Title: Vitis vinifera VIT_03s0038g04270 – STI1/HOP DP domain-containing protein

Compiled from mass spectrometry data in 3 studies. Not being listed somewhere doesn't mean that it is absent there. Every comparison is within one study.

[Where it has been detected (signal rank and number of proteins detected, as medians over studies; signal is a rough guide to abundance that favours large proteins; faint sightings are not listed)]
leaf petiole: rank 250 of 3900 (1 study)
leaf petiole (Vitis vinifera with Grapevine red blotch virus): rank 260 of 4000 (1 study)
berry mesocarp: rank 170 of 1400 (1 study)
berry skin (Vitis vinifera with Vitis labrusca): rank 430 of 820 (1 study)
leaf: rank 850 of 2900 (1 study)
berry skin (Vitis vinifera with Vitis berlandieri with Vitis riparia): rank 520 of 1000 (1 study)
leaf (Vitis vinifera with Grapevine red blotch virus): rank 1100 of 3000 (1 study)
berry skin: rank 700 of 1000 (1 study)
young leaf (Vitis vinifera with Grapevine red blotch virus): rank 1200 of 2400 (1 study)
young leaf: rank 1300 of 2400 (1 study)